# Integrator complex subunit 11 (Ints11) in Rattus norvegicus

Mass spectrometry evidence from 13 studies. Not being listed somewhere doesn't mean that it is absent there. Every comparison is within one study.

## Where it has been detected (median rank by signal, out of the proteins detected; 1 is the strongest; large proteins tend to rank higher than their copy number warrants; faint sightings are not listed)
- heart primordium	no. 2200 of 7200 (1 study)
- INS-1E cells	no. 3200 of 10000 (1 study)
- primitive heart tube	no. 2800 of 7100 (1 study)
- oligodendrocyte precursor cells	no. 2000 of 3400 (1 study)
- testis	no. 2800 of 5600 (1 study)
- NR8383 cells	no. 3100 of 6000 (1 study)
- R28 cells	no. 2700 of 4200 (1 study)
- Sertoli cells	no. 2800 of 4400 (1 study)
- INS-1 cells	no. 2900 of 4600 (1 study)
- spermatocytes	no. 2900 of 4300 (1 study)
- spermatids	no. 3000 of 4200 (1 study)
- bone marrow mesenchymal stromal cells	no. 4500 of 7300 (1 study)
- cultured neuronal cells	no. 4400 of 6300 (1 study)
- kidney	no. 5000 of 7600 (2 studies, 4700 to 5400)

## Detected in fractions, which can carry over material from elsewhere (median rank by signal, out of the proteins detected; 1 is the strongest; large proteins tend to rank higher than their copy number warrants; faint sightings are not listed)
- INS-1E cells, nucleus	no. 1100 of 9300 (1 study)
- INS-1E cells, membranes	no. 1800 of 9300 (1 study)

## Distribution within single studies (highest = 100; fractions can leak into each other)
- fractions of INS-1E cells: nucleus 100, membranes 37, whole 18, cytoplasm 3

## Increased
- 3 days of differentiation vs undifferentiated myoblasts, in membrane-enriched fraction of rat L6 myoblast cell line differentiated into myotubes: 1.3× (n=3)

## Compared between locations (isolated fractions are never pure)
- cytoplasm vs total lysate, in Rattus norvegicus INS-1E cells: 6.5× lower (n=3)
- membrane fraction vs total lysate, in Rattus norvegicus INS-1E cells: 1.7× higher (n=3)
- nucleus vs total lysate, in Rattus norvegicus INS-1E cells: 5.3× higher (n=3)
- testis vs kidney, in Rattus norvegicus: 3.5× higher (n=4)